# Human Jurkat conditioned medium: 30,000 g pellet compared with 10,000 g pellet (rows 1–283 of 567)

Extracellular material from Jurkat T-leukemia cell culture medium was separated by sequential centrifugation. This comparison sets the intermediate-speed pellet, collected at 30,000 g after the 10,000 g spin, against the lower-speed 10,000 g pellet. The two differ in the size and density of the particles they collect.

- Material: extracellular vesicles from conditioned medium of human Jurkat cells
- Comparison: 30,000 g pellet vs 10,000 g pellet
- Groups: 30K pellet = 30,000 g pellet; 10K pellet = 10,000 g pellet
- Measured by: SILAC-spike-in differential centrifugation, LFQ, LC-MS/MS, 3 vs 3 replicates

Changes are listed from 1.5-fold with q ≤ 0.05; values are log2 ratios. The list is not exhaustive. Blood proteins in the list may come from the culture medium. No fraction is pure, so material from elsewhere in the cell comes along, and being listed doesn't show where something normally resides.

Of 4065 proteins compared, 312 were higher and 255 lower in “30K pellet” than in “10K pellet”.

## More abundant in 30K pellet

| gene name | description | log2 fold change | q |
| --- | --- | --- | --- |
| DCAF13 | DDB1- and CUL4-associated factor 13 | +2.8 | 0.004 |
| IGSF3 | Immunoglobulin superfamily member 3 | +2.3 | 0.04 |
| RP2 | Protein XRP2 | +1.9 | 0.01 |
| GPSM3 | G-protein-signaling modulator 3 | +1.8 | 0.04 |
| TOM1L1 | TOM1-like protein 1 | +1.8 | 0.04 |
| WASF3 | Actin-binding protein WASF3 | +1.7 | 0.03 |
| CXCR4 | C-X-C chemokine receptor type 4 | +1.7 | 0.04 |
| CD274 | Programmed cell death 1 ligand 1 | +1.6 | 0.02 |
| CPNE3 | Copine-3 | +1.6 | 0.004 |
| ARMH3 | Armadillo-like helical domain-containing protein 3 | +1.6 | 0.03 |
| ZDHHC5 | Palmitoyltransferase ZDHHC5 | +1.6 | 0.001 |
| SLC38A1 | Sodium-coupled neutral amino acid symporter 1 | +1.5 | 0.02 |
| BRK1 | Protein BRICK1 | +1.5 | 0.007 |
| ACYP1 | Acylphosphatase-1 | +1.5 | 0.02 |
| TMEM154 | Transmembrane protein 154 | +1.5 | 0.02 |
| PLEKHO2 | Pleckstrin homology domain-containing family O member 2 | +1.5 | 0.002 |
| CYFIP1 | Cytoplasmic FMR1-interacting protein 1 | +1.5 | 0.01 |
| VPS35L | VPS35 endosomal protein-sorting factor-like | +1.5 | 0.01 |
| SLC31A1 | High affinity copper uptake protein 1 | +1.4 | 0.03 |
| MAST3 | Microtubule-associated serine/threonine-protein kinase 3 | +1.4 | 0.04 |
| CSTF3 | Cleavage stimulation factor subunit 3 | +1.4 | 0.01 |
| FAM234A | Protein FAM234A | +1.4 | 0.002 |
| ITGB1 | Integrin beta-1 | +1.4 | 0.001 |
| WASF2 | Actin-binding protein WASF2 | +1.4 | 0.01 |
| LIN7C | Protein lin-7 homolog C | +1.4 | 0.001 |
| HYCC1 | Hyccin | +1.4 | 0.02 |
| PTPRF | Receptor-type tyrosine-protein phosphatase F | +1.3 | 0.005 |
| P2RY8 | S-geranylgeranyl-glutathione receptor P2RY8 | +1.3 | 0.04 |
| SHOC2 | Leucine-rich repeat protein SHOC-2 | +1.3 | 0.03 |
| AIDA | Axin interactor, dorsalization-associated protein | +1.3 | 0.006 |
| RGCC | Regulator of cell cycle RGCC | +1.3 | 0.01 |
| ICAM1 | Intercellular adhesion molecule 1 | +1.3 | 0.002 |
| PRKCB | Protein kinase C beta type | +1.3 | 0.006 |
| STOM | Stomatin | +1.3 | 0.002 |
| TNFAIP8 | Tumor necrosis factor alpha-induced protein 8 | +1.2 | 0.006 |
| SH2D1A | SH2 domain-containing protein 1A | +1.2 | 0.01 |
| TMC6 | Transmembrane channel-like protein 6 | +1.2 | 0.007 |
| PDZD11 | PDZ domain-containing protein 11 | +1.2 | 0.01 |
| TMC8 | Transmembrane channel-like protein 8 | +1.2 | 0.009 |
| ITGA4 | Integrin alpha-4 | +1.2 | 0.001 |
| SELPLG | P-selectin glycoprotein ligand 1 | +1.2 | 0.02 |
| CD247 | T-cell surface glycoprotein CD3 zeta chain | +1.2 | 0.01 |
| LSM1 | U6 snRNA-associated Sm-like protein LSm1 | +1.2 | 0.03 |
| SLC1A4 | Neutral amino acid transporter A | +1.2 | 0.005 |
| CD226 | CD226 antigen | +1.2 | 0.03 |
| GNAO1 | Guanine nucleotide-binding protein G(o) subunit alpha | +1.2 | 0.03 |
| ITGA5 | Integrin alpha-5 | +1.2 | 0.005 |
| ICAM3 | Intercellular adhesion molecule 3 | +1.2 | 0.002 |
| GNA15 | Guanine nucleotide-binding protein subunit alpha-15 | +1.2 | 0.03 |
| WASF1 | Actin-binding protein WASF1 | +1.2 | 0.05 |
| GMFG | Glia maturation factor gamma | +1.2 | 0.03 |
| USP46 | Ubiquitin carboxyl-terminal hydrolase 46 | +1.2 | 0.04 |
| ABI3 | ABI gene family member 3 | +1.2 | 0.003 |
| TULP3 | Tubby-related protein 3 | +1.2 | 0.02 |
| MVB12A | Multivesicular body subunit 12A | +1.2 | 0.03 |
| ARPC4 | Actin-related protein 2/3 complex subunit 4 | +1.2 | 0.002 |
| DENND6A | Protein DENND6A | +1.1 | 0.02 |
| ARPC2 | Actin-related protein 2/3 complex subunit 2 | +1.1 | 0.007 |
| NCKAP1L | Nck-associated protein 1-like | +1.1 | 0.006 |
| AKAP13 | A-kinase anchor protein 13 | +1.1 | 0.04 |
| ABTB3 | Ankyrin repeat- and BTB/POZ domain-containing protein 3 | +1.1 | 0.03 |
| GNAI3 | Guanine nucleotide-binding protein G(i) subunit alpha-3 | +1.1 | 0.004 |
| AKAP8 | A-kinase anchor protein 8 | +1.1 | 0.02 |
| GYPC | Glycophorin-C | +1.1 | 0.01 |
| CYFIP2 | Cytoplasmic FMR1-interacting protein 2 | +1.1 | 0.005 |
| RALB | Ras-related protein Ral-B | +1.1 | 0.01 |
| LRRC1 | Leucine-rich repeat-containing protein 1 | +1.1 | 0.02 |
| CD4 | T-cell surface glycoprotein CD4 | +1.1 | 0.006 |
| NCKAP1 | Nck-associated protein 1 | +1.1 | 0.006 |
| RHOF | Rho-related GTP-binding protein RhoF | +1.1 | 0.007 |
| DSG2 | Desmoglein-2 | +1.1 | 0.002 |
| RRAS | Ras-related protein R-Ras | +1.1 | 0.03 |
| SLC39A10 | Zinc transporter ZIP10 | +1.1 | 0.01 |
| GOLGA7 | Golgin subfamily A member 7 | +1.1 | 0.003 |
| SLC26A2 | Sulfate transporter | +1.1 | 0.01 |
| EMB | Embigin | +1.1 | 0.008 |
| NRAS | GTPase NRas | +1.1 | 0.009 |
| STRADB | STE20-related kinase adapter protein beta | +1.1 | 0.02 |
| PLCL2 | Inactive phospholipase C-like protein 2 | +1.1 | 0.03 |
| GAS7 | Growth arrest-specific protein 7 | +1.1 | 0.008 |
| CD53 | Leukocyte surface antigen CD53 | +1.1 | 0.004 |
| SLC44A2 | Choline transporter-like protein 2 | +1.1 | 0.03 |
| HNRNPDL | Heterogeneous nuclear ribonucleoprotein D-like | +1.0 | 0.04 |
| ATP11C | Phospholipid-transporting ATPase IG | +1.0 | 0.004 |
| SLC19A1 | Reduced folate transporter | +1.0 | 0.04 |
| DDAH2 | Putative hydrolase DDAH2 | +1.0 | 0.01 |
| SRC | Proto-oncogene tyrosine-protein kinase Src | +1.0 | 0.004 |
| BMPR1A | Bone morphogenetic protein receptor type-1A | +1.0 | 0.04 |
| KRAS | GTPase KRas | +1.0 | 0.006 |
| RAP1A | Ras-related protein Rap-1A | +1.0 | 0.03 |
| ARPC1A | Actin-related protein 2/3 complex subunit 1A | +1.0 | 0.008 |
| MINK1 | Misshapen-like kinase 1 | +1.0 | 0.008 |
| PVR | Poliovirus receptor | +1.0 | 0.03 |
| SIT1 | Signaling threshold-regulating transmembrane adapter 1 | +1.0 | 0.004 |
| LIMS1 | LIM and senescent cell antigen-like-containing domain protein 1 | +1.0 | 0.05 |
| NECTIN1 | Nectin-1 | +1.0 | 0.05 |
| CEMIP2 | Cell surface hyaluronidase CEMIP2 | +1.0 | 0.05 |
| SLC16A1 | Monocarboxylate transporter 1 | +1.0 | 0.003 |
| PDCD6 | Programmed cell death protein 6 | +1.0 | 0.006 |
| APH1A | Gamma-secretase subunit APH-1A | +1.0 | 0.02 |
| SLC5A6 | Sodium-dependent multivitamin transporter | +1.0 | 0.02 |
| RASA3 | Ras GTPase-activating protein 3 | +1.0 | 0.006 |
| APBB1IP | Amyloid beta A4 precursor protein-binding family B member 1-interacting protein | +1.0 | 0.03 |
| CLIC4 | Chloride intracellular channel protein 4 | +1.0 | 0.002 |
| ANXA4 | Annexin A4 | +1.0 | 0.006 |
| FBXL20 | F-box/LRR-repeat protein 20 | +1.0 | 0.04 |
| BLK | Tyrosine-protein kinase Blk | +1.0 | 0.03 |
| ARPC5 | Actin-related protein 2/3 complex subunit 5 | +1.0 | 0.002 |
| RAB22A | Ras-related protein Rab-22A | +1.0 | 0.02 |
| DOCK10 | Dedicator of cytokinesis protein 10 | +1.0 | 0.006 |
| SCARB1 | Scavenger receptor class B member 1 | +1.0 | 0.05 |
| RDX | Radixin | +1.0 | 0.01 |
| HLA-B | HLA class I histocompatibility antigen, B alpha chain | +1.0 | 0.004 |
| ATP13A3 | Polyamine-transporting ATPase 13A3 | +1.0 | 0.01 |
| BTN3A3 | Butyrophilin subfamily 3 member A3 | +1.0 | 0.02 |
| RFTN1 | Raftlin | +1.0 | 0.004 |
| SLC44A1 | Choline transporter-like protein 1 | +1.0 | 0.02 |
| LAMP2 | Lysosome-associated membrane glycoprotein 2 | +1.0 | 0.02 |
| CRK | Adapter molecule crk | +1.0 | 0.03 |
| EPB41L5 | Band 4.1-like protein 5 | +1.0 | 0.03 |
| GPA33 | Cell surface A33 antigen | +1.0 | 0.02 |
| RGS19 | Regulator of G-protein signaling 19 | +1.0 | 0.02 |
| TSPAN33 | Tetraspanin-33 | +1.0 | 0.02 |
| SRGAP2 | SLIT-ROBO Rho GTPase-activating protein 2 | +1.0 | 0.01 |
| ATP1B3 | Sodium/potassium-transporting ATPase subunit beta-3 | +1.0 | 0.01 |
| IL1RAP | Interleukin-1 receptor accessory protein | +0.9 | 0.03 |
| PLEK | Pleckstrin | +0.9 | 0.004 |
| PTPRS | Receptor-type tyrosine-protein phosphatase S | +0.9 | 0.006 |
| CROCC | Rootletin | +0.9 | 0.004 |
| ITGAV | Integrin alpha-V | +0.9 | 0.01 |
| RAD54B | DNA repair and recombination protein RAD54B | +0.9 | 0.04 |
| PLEKHA7 | Pleckstrin homology domain-containing family A member 7 | +0.9 | 0.006 |
| CAPZA1 | F-actin-capping protein subunit alpha-1 | +0.9 | 0.04 |
| SLC2A1 | Solute carrier family 2, facilitated glucose transporter member 1 | +0.9 | 0.03 |
| ANKRD13A | Ankyrin repeat domain-containing protein 13A | +0.9 | 0.04 |
| TAOK3 | Serine/threonine-protein kinase TAO3 | +0.9 | 0.009 |
| BCR | Breakpoint cluster region protein | +0.9 | 0.004 |
| KLRG2 | Killer cell lectin-like receptor subfamily G member 2 | +0.9 | 0.03 |
| GNB2 | Guanine nucleotide-binding protein G(I)/G(S)/G(T) subunit beta-2 | +0.9 | 0.03 |
| FMNL2 | Formin-like protein 2 | +0.9 | 0.03 |
| SLC29A1 | Equilibrative nucleoside transporter 1 | +0.9 | 0.02 |

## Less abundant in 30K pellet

| gene | name | log2 fold change | q |
| --- | --- | --- | --- |
| IARS2 | Isoleucine--tRNA ligase, mitochondrial | -3.4 | 0.002 |
| CLPP | ATP-dependent Clp protease proteolytic subunit, mitochondrial | -3.3 | 0.01 |
| OGDH | 2-oxoglutarate dehydrogenase complex component E1 | -3.2 | 0.007 |
| ACSS1 | Acetyl-coenzyme A synthetase 2-like, mitochondrial | -3.2 | 0.007 |
| SART1 | U4/U6.U5 tri-snRNP-associated protein 1 | -3.1 | 0.03 |
| ALDH18A1 | Delta-1-pyrroline-5-carboxylate synthase | -3.1 | 0.01 |
| GLS | Glutaminase kidney isoform, mitochondrial | -3.1 | 0.02 |
| HADHB | Trifunctional enzyme subunit beta, mitochondrial | -3.1 | 0.04 |
| ATAD3A | ATPase family AAA domain-containing protein 3A | -2.9 | 0.05 |
| PMPCB | Mitochondrial-processing peptidase subunit beta | -2.9 | 0.003 |
| GATD3 | Glutamine amidotransferase-like class 1 domain-containing protein 3, mitochondrial | -2.9 | 0.04 |
| ABHD10 | Palmitoyl-protein thioesterase ABHD10, mitochondrial | -2.8 | 0.004 |
| PHAX | Phosphorylated adapter RNA export protein | -2.8 | 0.003 |
| SYMPK | Symplekin | -2.8 | 0.001 |
| PYCR2 | Pyrroline-5-carboxylate reductase 2 | -2.8 | 0.006 |
| FECH | Ferrochelatase, mitochondrial | -2.8 | 0.008 |
| NIPSNAP1 | Protein NipSnap homolog 1 | -2.7 | 0.008 |
| DLST | Dihydrolipoyllysine-residue succinyltransferase component of 2-oxoglutarate dehydrogenase complex, mitochondrial | -2.6 | 0.03 |
| PDHB | Pyruvate dehydrogenase E1 component subunit beta, mitochondrial | -2.5 | 0.04 |
| TOMM22 | Mitochondrial import receptor subunit TOM22 homolog | -2.5 | 0.01 |
| ACAD9 | Complex I assembly factor ACAD9, mitochondrial | -2.4 | 0.006 |
| DECR1 | 2,4-dienoyl-CoA reductase [(3E)-enoyl-CoA-producing], mitochondrial | -2.4 | 0.03 |
| OAT | Ornithine aminotransferase, mitochondrial | -2.4 | 0.004 |
| CPT2 | Carnitine O-palmitoyltransferase 2, mitochondrial | -2.4 | 0.04 |
| ATAD1 | Outer mitochondrial transmembrane helix translocase | -2.4 | 0.02 |
| NNT | NAD(P) transhydrogenase, mitochondrial | -2.3 | 0.01 |
| OPA1 | Dynamin-like GTPase OPA1, mitochondrial | -2.3 | 0.01 |
| NDUFA8 | NADH dehydrogenase [ubiquinone] 1 alpha subcomplex subunit 8 | -2.3 | 0.005 |
| ALDH1B1 | Aldehyde dehydrogenase X, mitochondrial | -2.3 | 0.01 |
| ACO2 | Aconitate hydratase, mitochondrial | -2.2 | 0.003 |
| MACROH2A1 | Core histone macro-H2A.1 | -2.2 | 0.005 |
| OXCT1 | Succinyl-CoA:3-ketoacid coenzyme A transferase 1, mitochondrial | -2.2 | 0.001 |
| MMUT | Methylmalonyl-CoA mutase, mitochondrial | -2.1 | 0.05 |
| ME2 | NAD-dependent malic enzyme, mitochondrial | -2.1 | 0.001 |
| TIMM50 | Mitochondrial import inner membrane translocase subunit TIM50 | -2.1 | 0.04 |
| COX4I1 | Cytochrome c oxidase subunit 4 isoform 1, mitochondrial | -2.1 | 0.004 |
| UQCRFS1/UQCRFS1P1 | Cytochrome b-c1 complex subunit Rieske, mitochondrial | -2.1 | 0.03 |
| MT-CO2 | Cytochrome c oxidase subunit 2 | -2.1 | 0.007 |
| SLC25A11 | Mitochondrial 2-oxoglutarate/malate carrier protein | -2.1 | 0.04 |
| NDUFV1 | NADH dehydrogenase [ubiquinone] flavoprotein 1, mitochondrial | -2.1 | 0.02 |
| TRAP1 | Heat shock protein 75 kDa, mitochondrial | -2.0 | 0.01 |
| RPLP1 | Large ribosomal subunit protein P1 | -2.0 | 0.03 |
| TFAM | Transcription factor A, mitochondrial | -2.0 | 0.002 |
| UTP14A | U3 small nucleolar RNA-associated protein 14 homolog A | -2.0 | 0.03 |
| HADHA | Trifunctional enzyme subunit alpha, mitochondrial | -2.0 | 0.009 |
| OCIAD2 | OCIA domain-containing protein 2 | -1.9 | 0.03 |
| CISD1 | CDGSH iron-sulfur domain-containing protein 1 | -1.9 | 0.03 |
| HK1 | Hexokinase-1 | -1.9 | 0.04 |
| TBRG4 | FAST kinase domain-containing protein 4 | -1.9 | 0.04 |
| PRDX3 | Thioredoxin-dependent peroxide reductase, mitochondrial | -1.9 | 0.003 |
| GOT2 | Aspartate aminotransferase, mitochondrial | -1.9 | 0.02 |
| ACADM | Medium-chain specific acyl-CoA dehydrogenase, mitochondrial | -1.9 | 0.04 |
| UQCRQ | Cytochrome b-c1 complex subunit 8 | -1.9 | 0.006 |
| IDH2 | Isocitrate dehydrogenase [NADP], mitochondrial | -1.9 | 0.001 |
| MTHFD2 | Bifunctional methylenetetrahydrofolate dehydrogenase/cyclohydrolase, mitochondrial | -1.8 | 0.009 |
| MTHFD1L | Monofunctional C1-tetrahydrofolate synthase, mitochondrial | -1.8 | 0.01 |
| ATP5PD | ATP synthase peripheral stalk subunit d, mitochondrial | -1.8 | 0.01 |
| NAT10 | RNA cytidine acetyltransferase | -1.8 | 0.02 |
| ATP5F1C | ATP synthase F(1) complex subunit gamma, mitochondrial | -1.8 | 0.002 |
| DDX20 | Probable ATP-dependent RNA helicase DDX20 | -1.8 | 0.04 |
| SUCLG1 | Succinate--CoA ligase [ADP/GDP-forming] subunit alpha, mitochondrial | -1.8 | 0.01 |
| UQCC2 | Ubiquinol-cytochrome c reductase complex assembly factor 2 | -1.8 | 0.01 |
| DARS2 | Aspartate--tRNA ligase, mitochondrial | -1.8 | 0.05 |
| FAM136A | Protein FAM136A | -1.8 | 0.02 |
| CS | Citrate synthase, mitochondrial | -1.7 | 0.002 |
| CPSF1 | Cleavage and polyadenylation specificity factor subunit 1 | -1.7 | 0.01 |
| UQCRC2 | Cytochrome b-c1 complex subunit 2, mitochondrial | -1.7 | 0.002 |
| SLC25A3 | Solute carrier family 25 member 3 | -1.7 | 0.004 |
| SON | Protein SON | -1.7 | 0.004 |
| BRIX1 | Ribosome biogenesis protein BRX1 homolog | -1.7 | 0.05 |
| ATP5F1D | ATP synthase F(1) complex subunit delta, mitochondrial | -1.7 | 0.006 |
| AIFM1 | Apoptosis-inducing factor 1, mitochondrial | -1.7 | 0.004 |
| GLUD1/GLUD2 | Glutamate dehydrogenase 1, mitochondrial | -1.7 | 0.008 |
| ATP5MK | ATP synthase F(0) complex subunit k, mitochondrial | -1.7 | 0.007 |
| NDUFS3 | NADH dehydrogenase [ubiquinone] iron-sulfur protein 3, mitochondrial | -1.7 | 0.002 |
| VDAC3 | Non-selective voltage-gated ion channel VDAC3 | -1.7 | 0.01 |
| RPL23 | Large ribosomal subunit protein uL14 | -1.6 | 0.01 |
| ATP5PF | ATP synthase peripheral stalk subunit F6, mitochondrial | -1.6 | 0.009 |
| PRRC2C | Protein PRRC2C | -1.6 | 0.006 |
| TIMM44 | Mitochondrial import inner membrane translocase subunit TIM44 | -1.6 | 0.02 |
| PHB1 | Prohibitin 1 | -1.6 | 0.004 |
| LRPPRC | Leucine-rich PPR motif-containing protein, mitochondrial | -1.6 | 0.005 |
| KHDRBS1 | KH domain-containing, RNA-binding, signal transduction-associated protein 1 | -1.6 | 0.003 |
| SUCLA2 | Succinate--CoA ligase [ADP-forming] subunit beta, mitochondrial | -1.6 | 0.01 |
| SLC25A6 | ADP/ATP translocase 3 | -1.6 | 0.001 |
| HMOX2 | Heme oxygenase 2 | -1.6 | 0.03 |
| ECHS1 | Enoyl-CoA hydratase, mitochondrial | -1.6 | 0.004 |
| ATP5F1B | ATP synthase F(1) complex subunit beta, mitochondrial | -1.6 | 0.002 |
| MRPL46 | Large ribosomal subunit protein mL46 | -1.6 | 0.01 |
| GFM1 | Elongation factor G, mitochondrial | -1.6 | 0.02 |
| MDH2 | Malate dehydrogenase, mitochondrial | -1.6 | 0.001 |
| TRIM41 | E3 ubiquitin-protein ligase TRIM41 | -1.5 | 0.04 |
| SHMT2 | Serine hydroxymethyltransferase, mitochondrial | -1.5 | 0.001 |
| STOML2 | Stomatin-like protein 2, mitochondrial | -1.5 | 0.01 |
| MICAL3 | [F-actin]-monooxygenase MICAL3 | -1.5 | 0.007 |
| HSPA9 | Stress-70 protein, mitochondrial | -1.5 | 0.001 |
| MRPL12 | Large ribosomal subunit protein bL12m | -1.5 | 0.03 |
| PGAM5 | Serine/threonine-protein phosphatase PGAM5, mitochondrial | -1.5 | 0.03 |
| PLK1 | Serine/threonine-protein kinase PLK1 | -1.5 | 0.008 |
| IDH3B | Isocitrate dehydrogenase [NAD] subunit beta, mitochondrial | -1.5 | 0.01 |
| PDHA1 | Pyruvate dehydrogenase E1 component subunit alpha, somatic form, mitochondrial | -1.5 | 0.02 |
| TUFM | Elongation factor Tu, mitochondrial | -1.5 | 0.002 |
| GCSH | Glycine cleavage system H protein, mitochondrial | -1.5 | 0.03 |
| CENPE | Centromere-associated protein E | -1.4 | 0.004 |
| CLPB | Mitochondrial disaggregase | -1.4 | 0.01 |
| HSD17B10 | 3-hydroxyacyl-CoA dehydrogenase type-2 | -1.4 | 0.004 |
| DLD | Dihydrolipoyl dehydrogenase, mitochondrial | -1.4 | 0.01 |
| TOMM70 | Mitochondrial import receptor subunit TOM70 | -1.4 | 0.03 |
| NDUFS1 | NADH-ubiquinone oxidoreductase 75 kDa subunit, mitochondrial | -1.4 | 0.01 |
| MT-CO1 | Cytochrome c oxidase subunit 1 | -1.4 | 0.02 |
| H2BC4/H2BC12L/H2BC12 | Histone H2B type 1-C/E/F/G/I | -1.4 | 0.001 |
| HINT2 | Adenosine 5'-monophosphoramidase HINT2 | -1.4 | 0.01 |
| FAHD1 | Oxaloacetate tautomerase FAHD1, mitochondrial | -1.4 | 0.04 |
| TUBA4A | Tubulin alpha-4A chain | -1.4 | 0.03 |
| BYSL | Bystin | -1.4 | 0.04 |
| SCO1 | Protein SCO1 homolog, mitochondrial | -1.4 | 0.04 |
| TAX1BP3 | Tax1-binding protein 3 | -1.4 | 0.004 |
| ACAT1 | Acetyl-CoA acetyltransferase, mitochondrial | -1.3 | 0.02 |
| ATP5F1A | ATP synthase F(1) complex subunit alpha, mitochondrial | -1.3 | 0.008 |
| SSBP1 | Single-stranded DNA-binding protein, mitochondrial | -1.3 | 0.01 |
| LSM14A | Protein LSM14 homolog A | -1.3 | 0.008 |
| UQCRC1 | Cytochrome b-c1 complex subunit 1, mitochondrial | -1.3 | 0.004 |
| PSPC1 | Paraspeckle component 1 | -1.3 | 0.009 |
| COX5A | Cytochrome c oxidase subunit 5A, mitochondrial | -1.3 | 0.006 |
| UQCRB | Cytochrome b-c1 complex subunit 7 | -1.3 | 0.01 |
| POLR2E | DNA-directed RNA polymerases I, II, and III subunit RPABC1 | -1.3 | 0.05 |
| HK2 | Hexokinase-2 | -1.3 | 0.05 |
| SRPK2 | SRSF protein kinase 2 | -1.3 | 0.02 |
| GOLGA2 | Golgin subfamily A member 2 | -1.3 | 0.03 |
| COX6B1 | Cytochrome c oxidase subunit 6B1 | -1.3 | 0.01 |
| HSPD1 | 60 kDa heat shock protein, mitochondrial | -1.3 | 0.004 |
| CHCHD3 | MICOS complex subunit MIC19 | -1.3 | 0.01 |
| MRPS28 | Small ribosomal subunit protein bS1m | -1.2 | 0.04 |
| CIT | Citron Rho-interacting kinase | -1.2 | 0.004 |
| ECH1 | Delta(3,5)-Delta(2,4)-dienoyl-CoA isomerase, mitochondrial | -1.2 | 0.004 |
| GOLGA3 | Golgin subfamily A member 3 | -1.2 | 0.01 |
| NDUFAF3 | NADH dehydrogenase [ubiquinone] 1 alpha subcomplex assembly factor 3 | -1.2 | 0.03 |
| SHCBP1 | SHC SH2 domain-binding protein 1 | -1.2 | 0.01 |
| LIG3 | DNA ligase 3 | -1.2 | 0.05 |
| RACGAP1 | Rac GTPase-activating protein 1 | -1.2 | 0.01 |
| VDAC2 | Non-selective voltage-gated ion channel VDAC2 | -1.1 | 0.006 |
| AKAP8L | A-kinase anchor protein 8-like | -1.1 | 0.04 |

Higher in the 30,000 g pellet are plasma-membrane proteins such as CXCR4, PD-L1 (CD274), integrin beta-1 and CD2, together with WAVE regulatory complex subunits (WASF2, WASF3, CYFIP1, BRK1). Lower are mitochondrial matrix and inner-membrane enzymes, including OGDH, DLST, PDHB, HADHB and CLPP, which fits organelle fragments pelleting mostly at low speed.